Proteins co-purifying with FLAG-tagged ATP6AP1 in human HEK293 cells treated with actinonin

ATP6AP1 (Ac45) is an accessory subunit of the vacuolar-type H+-ATPase, which pumps protons to acidify lysosomes and endosomes. Actinonin inhibits mitochondrial peptide deformylase and causes faulty mitochondrial protein synthesis. HEK293 cells expressing ATP6AP1-FLAG for 96 h with 15 µM actinonin underwent anti-FLAG immunoprecipitation, and the results were compared with those from untransfected cells given the same drug and pull-down.

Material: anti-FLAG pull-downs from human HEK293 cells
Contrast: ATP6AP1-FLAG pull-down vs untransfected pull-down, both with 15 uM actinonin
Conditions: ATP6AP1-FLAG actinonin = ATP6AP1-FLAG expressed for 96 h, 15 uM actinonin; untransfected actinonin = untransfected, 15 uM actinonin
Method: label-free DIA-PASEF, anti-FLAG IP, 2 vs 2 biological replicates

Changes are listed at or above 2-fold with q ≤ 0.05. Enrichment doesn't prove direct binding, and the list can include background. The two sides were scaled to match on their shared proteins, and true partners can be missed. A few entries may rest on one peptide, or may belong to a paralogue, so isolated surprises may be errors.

Of 2019 proteins tested, 14 were enriched.

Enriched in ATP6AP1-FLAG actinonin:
V-type proton ATPase 116 kDa subunit a 1 (Atp6v0a1): 37-fold, 2/2 agree; V-type proton ATPase subunit d 1 (Atp6v0d1): 23-fold, 2/2 agree; Ragulator complex protein LAMTOR1 (Lamtor1): 3.2-fold, 2/2 agree; Cysteine and glycine-rich protein 2 (Csrp2): 2.3-fold, 2/2 agree; Large ribosomal subunit protein eL43 (Rpl37a): 2-fold, 2/2 agree.

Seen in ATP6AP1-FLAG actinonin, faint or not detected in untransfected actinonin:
V-type proton ATPase subunit S1 (Atp6ap1): 2/2 replicates; V-type proton ATPase 116 kDa subunit a 2 (Atp6v0a2): 2/2 replicates; Vacuolar ATPase assembly integral membrane protein Vma21 (Vma21): 2/2 replicates; Renin receptor (Atp6ap2): 2/2 replicates; Signal recognition particle 9 kDa protein (Srp9): 2/2 replicates; Thioredoxin-related transmembrane protein 2 (Tmx2): 2/2 replicates; V-type proton ATPase subunit B, brain isoform (Atp6v1b2): 2/2 replicates; E3 ubiquitin-protein ligase RBX1 (Rbx1): 2/2 replicates; Type 1 phosphatidylinositol 4,5-bisphosphate 4-phosphatase (Pip4p1): 2/2 replicates.

The enriched proteins include many v-ATPase components: the V0 subunits a1, a2 and d1, the V1 subunit B2, the second accessory subunit ATP6AP2 (renin receptor) and the assembly factor VMA21. LAMTOR1, part of the Ragulator complex that links the lysosomal v-ATPase to nutrient signalling, is also enriched. Identifications were matched to mouse sequence entries, so the names given are those of the mouse orthologues of these human proteins.